B3KXN9 – 2-aminoethanethiol dioxygenase, Homo sapiens

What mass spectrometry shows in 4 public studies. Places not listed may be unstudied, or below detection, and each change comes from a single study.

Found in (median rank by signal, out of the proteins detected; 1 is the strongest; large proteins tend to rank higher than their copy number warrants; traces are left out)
HMC3 cells; rank 3000 of 8200 (1 study)
U-87 MG cells; rank 3500 of 7400 (1 study)
T2 cells; rank 2800 of 4700 (1 study)
HaCaT cells; rank 3800 of 8400 (1 study)
T24 cells; rank 3400 of 5700 (1 study)
RKO cells; rank 3900 of 7400 (1 study)
A549 cells; rank 4400 of 8200 (1 study)
MCF7 cells; rank 4500 of 8300 (1 study)
GAMG cells; rank 4300 of 7400 (1 study)